## 2-Ethylphenyl sulfate

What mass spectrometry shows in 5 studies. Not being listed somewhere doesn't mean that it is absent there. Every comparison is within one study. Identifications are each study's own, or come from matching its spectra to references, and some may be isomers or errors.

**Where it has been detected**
* blood plasma (Homo sapiens) | 2 studies
* blood serum (Homo sapiens) | 2 studies
* urine (Homo sapiens) | 2 studies
* blood serum (Homo sapiens with Plasmodium falciparum) | 1 study

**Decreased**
* urine of healthy omnivorous adult women; 4-day vegetarian diet vs habitual omnivorous diet: 2.2× (n=35)